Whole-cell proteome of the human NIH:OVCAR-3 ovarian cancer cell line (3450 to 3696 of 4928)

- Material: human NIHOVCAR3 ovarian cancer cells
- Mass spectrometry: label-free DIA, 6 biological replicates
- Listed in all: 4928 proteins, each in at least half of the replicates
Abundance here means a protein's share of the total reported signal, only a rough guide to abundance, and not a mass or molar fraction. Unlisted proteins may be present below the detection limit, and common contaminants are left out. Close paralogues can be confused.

rank,gene,protein,amount (ppm),detected in
3450,TCF12,Transcription factor 12,25,6/6
3451,BRD3,Bromodomain-containing protein 3,25,6/6
3452,CST3,Cystatin-C,25,6/6
3453,ATP5PF,"ATP synthase peripheral stalk subunit F6, mitochondrial",25,6/6
3454,KCT2,Keratinocyte-associated transmembrane protein 2,25,6/6
3455,AKAP9,A-kinase anchor protein 9,25,6/6
3456,RBM15,RNA-binding protein 15,25,6/6
3457,AGO1,Protein argonaute-1,25,5/6
3458,ZNF593,Zinc finger protein 593,25,6/6
3459,HINT3,Adenosine 5'-monophosphoramidase HINT3,25,5/6
3460,P4HA2,Prolyl 4-hydroxylase subunit alpha-2,25,6/6
3461,FKBP10,Peptidyl-prolyl cis-trans isomerase FKBP10,25,6/6
3462,THAP12,52 kDa repressor of the inhibitor of the protein kinase,25,6/6
3463,LAMTOR2,Ragulator complex protein LAMTOR2,25,6/6
3464,RANBP6,Ran-binding protein 6,25,6/6
3465,AVL9,Late secretory pathway protein AVL9 homolog,25,5/6
3466,UBR7,Putative E3 ubiquitin-protein ligase UBR7,25,6/6
3467,ERLIN1,Erlin-1,25,6/6
3468,EIF2B2,Translation initiation factor eIF2B subunit beta,25,6/6
3469,TKFC,Triokinase/FMN cyclase,25,6/6
3470,EXD2,Exonuclease 3'-5' domain-containing protein 2,24,6/6
3471,ELOVL7,Very long chain fatty acid elongase 7,24,5/6
3472,AFG2B,ATPase family gene 2 protein homolog B,24,6/6
3473,DENND2A,DENN domain-containing protein 2A,24,6/6
3474,COA3,"Cytochrome c oxidase assembly factor 3 homolog, mitochondrial",24,6/6
3475,PARD3,Partitioning defective 3 homolog,24,6/6
3476,USP24,Ubiquitin carboxyl-terminal hydrolase 24,24,6/6
3477,C5orf22,UPF0489 protein C5orf22,24,6/6
3478,SFXN3,Sideroflexin-3,24,6/6
3479,MYO1E,Unconventional myosin-Ie,24,6/6
3480,POFUT1,GDP-fucose protein O-fucosyltransferase 1,24,6/6
3481,AARS2,"Alanine--tRNA ligase, mitochondrial",24,6/6
3482,POLE4,DNA polymerase epsilon subunit 4,24,6/6
3483,ZNF280C,Zinc finger protein 280C,24,6/6
3484,CNOT9,CCR4-NOT transcription complex subunit 9,24,6/6
3485,KTI12,Protein KTI12 homolog,24,5/6
3486,PPP2R5A,Serine/threonine-protein phosphatase 2A 56 kDa regulatory subunit alpha isoform,24,6/6
3487,CHMP4C,Charged multivesicular body protein 4c,24,6/6
3488,FKBP5,Peptidyl-prolyl cis-trans isomerase FKBP5,24,6/6
3489,IGSF8,Immunoglobulin superfamily member 8,24,5/6
3490,RGS10,Regulator of G-protein signaling 10,24,6/6
3491,GMDS,"GDP-mannose 4,6 dehydratase",24,6/6
3492,CADM1,Cell adhesion molecule 1,24,6/6
3493,EHHADH,Peroxisomal bifunctional enzyme,24,6/6
3494,TRAPPC5,Trafficking protein particle complex subunit 5,24,5/6
3495,POLR1A,DNA-directed RNA polymerase I subunit RPA1,24,6/6
3496,NOL4L,Nucleolar protein 4-like,24,6/6
3497,ARIH2,E3 ubiquitin-protein ligase ARIH2,24,6/6
3498,GGCX,Vitamin K-dependent gamma-carboxylase,24,6/6
3499,PRUNE1,Exopolyphosphatase PRUNE1,24,6/6
3500,CDK5,Cyclin-dependent kinase 5,24,6/6
3501,ARRB2,Beta-arrestin-2,24,6/6
3502,FAM114A2,Protein FAM114A2,24,5/6
3503,PPP1R10,Serine/threonine-protein phosphatase 1 regulatory subunit 10,24,6/6
3504,TBC1D13,TBC1 domain family member 13,24,6/6
3505,CERS2,Ceramide synthase 2,24,6/6
3506,KATNA1,Katanin p60 ATPase-containing subunit A1,24,3/6
3507,SPOCK2,Testican-2,24,6/6
3508,POLR1G,DNA-directed RNA polymerase I subunit RPA34,24,6/6
3509,TACC3,Transforming acidic coiled-coil-containing protein 3,24,6/6
3510,COA7,Cytochrome c oxidase assembly factor 7,24,6/6
3511,RHOT1,Mitochondrial Rho GTPase 1,24,6/6
3512,PTPRA,Receptor-type tyrosine-protein phosphatase alpha,24,5/6
3513,ATG9A,Autophagy-related protein 9A,24,6/6
3514,SETD3,Actin-histidine N-methyltransferase,24,6/6
3515,TIGAR,"Fructose-2,6-bisphosphatase TIGAR",24,6/6
3516,PSAP,Prosaposin,24,6/6
3517,BPTF,Nucleosome-remodeling factor subunit BPTF,24,6/6
3518,ANKZF1,tRNA endonuclease ANKZF1,24,6/6
3519,UBE2Q1,Ubiquitin-conjugating enzyme E2 Q1,24,5/6
3520,GTF3C3,General transcription factor 3C polypeptide 3,24,6/6
3521,RARS2,"Probable arginine--tRNA ligase, mitochondrial",24,6/6
3522,EML2,Echinoderm microtubule-associated protein-like 2,24,6/6
3523,CDC27,Cell division cycle protein 27 homolog,24,6/6
3524,ITGB4,Integrin beta-4,24,6/6
3525,CORO1A,Coronin-1A,24,6/6
3526,DR1,Protein Dr1,24,6/6
3527,COX6B1,Cytochrome c oxidase subunit 6B1,24,6/6
3528,LRRFIP1,Leucine-rich repeat flightless-interacting protein 1,23,6/6
3529,MAP4K5,Mitogen-activated protein kinase kinase kinase kinase 5,23,6/6
3530,USP16,Ubiquitin carboxyl-terminal hydrolase 16,23,6/6
3531,NAB1,NGFI-A-binding protein 1,23,6/6
3532,MED1,Mediator of RNA polymerase II transcription subunit 1,23,6/6
3533,DCAF8,DDB1- and CUL4-associated factor 8,23,6/6
3534,OPHN1,Oligophrenin-1,23,6/6
3535,BCKDHB,"2-oxoisovalerate dehydrogenase subunit beta, mitochondrial",23,6/6
3536,URB1,Nucleolar pre-ribosomal-associated protein 1,23,6/6
3537,ATP2B4,Plasma membrane calcium-transporting ATPase 4,23,6/6
3538,INTS4,Integrator complex subunit 4,23,6/6
3539,CLCC1,Chloride channel CLIC-like protein 1,23,5/6
3540,VPS52,Vacuolar protein sorting-associated protein 52 homolog,23,6/6
3541,CCDC50,Coiled-coil domain-containing protein 50,23,6/6
3542,PCCB,"Propionyl-CoA carboxylase beta chain, mitochondrial",23,6/6
3543,EP300/CREBBP,Histone acetyltransferase p300,23,6/6
3544,WDR26,WD repeat-containing protein 26,23,6/6
3545,CTSC,Dipeptidyl peptidase 1,23,6/6
3546,MTPAP,"Poly(A) RNA polymerase, mitochondrial",23,6/6
3547,PRTFDC1,Phosphoribosyltransferase domain-containing protein 1,23,4/6
3548,PDZD11,PDZ domain-containing protein 11,23,5/6
3549,LDAH,Lipid droplet-associated hydrolase,23,6/6
3550,CKS1B,Cyclin-dependent kinases regulatory subunit 1,23,6/6
3551,DPP9,Dipeptidyl peptidase 9,23,6/6
3552,SCARB1,Scavenger receptor class B member 1,23,5/6
3553,KIRREL1,Kin of IRRE-like protein 1,23,6/6
3554,RRP8,Ribosomal RNA-processing protein 8,23,6/6
3555,HACL1,2-hydroxyacyl-CoA lyase 1,23,6/6
3556,CAMK2G,Calcium/calmodulin-dependent protein kinase type II subunit gamma,23,6/6
3557,HAX1,HCLS1-associated protein X-1,23,4/6
3558,RAB19,Ras-related protein Rab-19,23,6/6
3559,MAP2,Microtubule-associated protein 2,23,6/6
3560,RASA1,Ras GTPase-activating protein 1,23,6/6
3561,PRCP,Lysosomal Pro-X carboxypeptidase,23,6/6
3562,MPV17L2,Mpv17-like protein 2,23,6/6
3563,BRD4,Bromodomain-containing protein 4,23,6/6
3564,MGME1,Mitochondrial genome maintenance exonuclease 1,23,6/6
3565,MRPS9,Small ribosomal subunit protein uS9m,23,6/6
3566,MAP2K6,Dual specificity mitogen-activated protein kinase kinase 6,23,6/6
3567,P3H2,Prolyl 3-hydroxylase 2,23,6/6
3568,PITPNA,Phosphatidylinositol transfer protein alpha isoform,23,6/6
3569,RPS6KA1,Ribosomal protein S6 kinase alpha-1,23,6/6
3570,AKAP1,"A-kinase anchor protein 1, mitochondrial",23,6/6
3571,MARK2,Serine/threonine-protein kinase MARK2,23,6/6
3572,FAM50A,Protein FAM50A,23,6/6
3573,TAPBP,Tapasin,23,4/6
3574,TRMT61A,tRNA (adenine(58)-N(1))-methyltransferase catalytic subunit TRMT61A,23,6/6
3575,HEG1,Protein HEG homolog 1,23,6/6
3576,MACROD1,ADP-ribose glycohydrolase MACROD1,23,6/6
3577,NMNAT1,Nicotinamide/nicotinic acid mononucleotide adenylyltransferase 1,23,6/6
3578,B3GAT3,Galactosylgalactosylxylosylprotein 3-beta-glucuronosyltransferase 3,23,6/6
3579,RAF1,RAF proto-oncogene serine/threonine-protein kinase,23,6/6
3580,SDC1,Syndecan-1,23,6/6
3581,ARHGAP17,Rho GTPase-activating protein 17,23,5/6
3582,NEK7,Serine/threonine-protein kinase Nek7,23,6/6
3583,GPR107,Protein GPR107,23,6/6
3584,VPS28,Vacuolar protein sorting-associated protein 28 homolog,23,6/6
3585,HIBADH,"3-hydroxyisobutyrate dehydrogenase, mitochondrial",22,6/6
3586,COMMD3,COMM domain-containing protein 3,22,6/6
3587,MAN1A2,"Mannosyl-oligosaccharide 1,2-alpha-mannosidase IB",22,6/6
3588,FANCD2,Fanconi anemia group D2 protein,22,5/6
3589,ATPAF2,ATP synthase mitochondrial F1 complex assembly factor 2,22,6/6
3590,ZFC3H1,Zinc finger C3H1 domain-containing protein,22,6/6
3591,FYTTD1,UAP56-interacting factor,22,6/6
3592,DLG3,Disks large homolog 3,22,6/6
3593,CTIF,CBP80/20-dependent translation initiation factor,22,6/6
3594,RBM7,RNA-binding protein 7,22,6/6
3595,IFT74,Intraflagellar transport protein 74 homolog,22,6/6
3596,FBXL12,F-box/LRR-repeat protein 12,22,5/6
3597,TOLLIP,Toll-interacting protein,22,6/6
3598,TFB1M,"Dimethyladenosine transferase 1, mitochondrial",22,6/6
3599,ANK3,Ankyrin-3,22,6/6
3600,ADO,2-aminoethanethiol dioxygenase,22,6/6
3601,ECT2,Protein ECT2,22,5/6
3602,CLPTM1,Putative lipid scramblase CLPTM1,22,6/6
3603,ZPR1,Zinc finger protein ZPR1,22,6/6
3604,SF3B5,Splicing factor 3B subunit 5,22,6/6
3605,FSD1,Fibronectin type III and SPRY domain-containing protein 1,22,6/6
3606,MAP4K4,Mitogen-activated protein kinase kinase kinase kinase 4,22,6/6
3607,DHPS,Deoxyhypusine synthase,22,6/6
3608,GEMIN4,Gem-associated protein 4,22,6/6
3609,COQ8B,"Atypical kinase COQ8B, mitochondrial",22,6/6
3610,PTP4A2/PTP4A1,Protein tyrosine phosphatase type IVA 2,22,6/6
3611,TIMMDC1,"Complex I assembly factor TIMMDC1, mitochondrial",22,6/6
3612,NAB2,NGFI-A-binding protein 2,22,6/6
3613,AATF,Protein AATF,22,6/6
3614,ORC5,Origin recognition complex subunit 5,22,6/6
3615,COQ8A,"Atypical kinase COQ8A, mitochondrial",22,6/6
3616,KRAS,GTPase KRas,22,6/6
3617,MUC1,Mucin-1,22,4/6
3618,CYFIP2,Cytoplasmic FMR1-interacting protein 2,22,3/6
3619,SYAP1,Synapse-associated protein 1,22,6/6
3620,FUCA1,Tissue alpha-L-fucosidase,22,6/6
3621,LIPA,Lysosomal acid lipase/cholesteryl ester hydrolase,22,6/6
3622,PRPS1,Ribose-phosphate pyrophosphokinase 1,22,6/6
3623,XPR1,Solute carrier family 53 member 1,22,6/6
3624,SLK,STE20-like serine/threonine-protein kinase,22,6/6
3625,TRADD,Tumor necrosis factor receptor type 1-associated DEATH domain protein,22,5/6
3626,B3GALT6,"Beta-1,3-galactosyltransferase 6",22,6/6
3627,CWC15,Spliceosome-associated protein CWC15 homolog,22,6/6
3628,STX6,Syntaxin-6,22,6/6
3629,TYW5,tRNA wybutosine-synthesizing protein 5,22,5/6
3630,VPS18,Vacuolar protein sorting-associated protein 18 homolog,22,6/6
3631,LZIC,Protein LZIC,22,6/6
3632,CDYL,Chromodomain Y-like protein,22,6/6
3633,TMEM30A,Cell cycle control protein 50A,22,6/6
3634,BCS1L,Mitochondrial chaperone BCS1,22,5/6
3635,TRIM21,E3 ubiquitin-protein ligase TRIM21,22,5/6
3636,ADGRG1,Adhesion G-protein coupled receptor G1,22,6/6
3637,AKAP8L,A-kinase anchor protein 8-like,22,6/6
3638,SAMD4A,Protein Smaug homolog 1,22,6/6
3639,SMG8,Nonsense-mediated mRNA decay factor SMG8,22,6/6
3640,ANKRD52,Serine/threonine-protein phosphatase 6 regulatory ankyrin repeat subunit C,22,6/6
3641,DCTD,Deoxycytidylate deaminase,22,6/6
3642,COMMD10,COMM domain-containing protein 10,22,6/6
3643,ATP2C1,Calcium-transporting ATPase type 2C member 1,22,6/6
3644,SNX17,Sorting nexin-17,22,5/6
3645,OXA1L,Mitochondrial inner membrane protein OXA1L,22,6/6
3646,DCPS,m7GpppX diphosphatase,22,6/6
3647,TST,Thiosulfate sulfurtransferase,22,4/6
3648,TIMM10,Mitochondrial import inner membrane translocase subunit Tim10,22,6/6
3649,TAB1,TGF-beta-activated kinase 1 and MAP3K7-binding protein 1,21,5/6
3650,KDSR,3-ketodihydrosphingosine reductase,21,6/6
3651,RPP38,Ribonuclease P protein subunit p38,21,6/6
3652,PRRC1,Protein PRRC1,21,6/6
3653,CTH,Cystathionine gamma-lyase,21,5/6
3654,RP2,Protein XRP2,21,5/6
3655,DCUN1D5,DCN1-like protein 5,21,6/6
3656,DDX52,Probable ATP-dependent RNA helicase DDX52,21,6/6
3657,PTPN14,Tyrosine-protein phosphatase non-receptor type 14,21,6/6
3658,CCNH,Cyclin-H,21,6/6
3659,ZC3H8,Zinc finger CCCH domain-containing protein 8,21,6/6
3660,GUSB,Beta-glucuronidase,21,5/6
3661,YTHDC1,YTH domain-containing protein 1,21,5/6
3662,BUD31,Protein BUD31 homolog,21,6/6
3663,VCPIP1,Deubiquitinating protein VCPIP1,21,6/6
3664,BDH1,"D-beta-hydroxybutyrate dehydrogenase, mitochondrial",21,6/6
3665,NCDN,Neurochondrin,21,6/6
3666,ETNK1,Ethanolamine kinase 1,21,6/6
3667,TRIP6,Thyroid receptor-interacting protein 6,21,6/6
3668,MVB12A,Multivesicular body subunit 12A,21,6/6
3669,IFT25,Intraflagellar transport protein 25 homolog,21,6/6
3670,TASOR,Protein TASOR,21,6/6
3671,EXOSC7,Exosome complex component RRP42,21,6/6
3672,TRAFD1,TRAF-type zinc finger domain-containing protein 1,21,6/6
3673,PPIP5K2,Inositol hexakisphosphate and diphosphoinositol-pentakisphosphate kinase 2,21,6/6
3674,STAM,Signal transducing adapter molecule 1,21,6/6
3675,NUF2,Kinetochore protein Nuf2,21,6/6
3676,DAG1,Dystroglycan 1,21,6/6
3677,NFU1,"NFU1 iron-sulfur cluster scaffold homolog, mitochondrial",21,6/6
3678,VAC14,Protein VAC14 homolog,21,6/6
3679,RNGTT,mRNA-capping enzyme,21,6/6
3680,PRKAB1,5'-AMP-activated protein kinase subunit beta-1,21,4/6
3681,MYL9,Myosin regulatory light polypeptide 9,21,4/6
3682,MMADHC,Cobalamin trafficking protein CblD,21,5/6
3683,NT5C,"5'(3')-deoxyribonucleotidase, cytosolic type",21,6/6
3684,MYLK,"Myosin light chain kinase, smooth muscle",21,4/6
3685,MBIP,MAP3K12-binding inhibitory protein 1,21,6/6
3686,ST14,Suppressor of tumorigenicity 14 protein,21,6/6
3687,FPGS,"Folylpolyglutamate synthase, mitochondrial",21,6/6
3688,TELO2,Telomere length regulation protein TEL2 homolog,21,6/6
3689,ABHD12,Lysophosphatidylserine lipase ABHD12,21,6/6
3690,RBP7,Retinoid-binding protein 7,21,6/6
3691,CCDC85C,Coiled-coil domain-containing protein 85C,21,6/6
3692,GRAMD1A,Protein Aster-A,21,6/6
3693,GTPBP1,GTP-binding protein 1,21,6/6
3694,GALT,Galactose-1-phosphate uridylyltransferase,21,5/6
3695,AKT1,RAC-alpha serine/threonine-protein kinase,21,6/6
3696,RHOB,Rho-related GTP-binding protein RhoB,21,6/6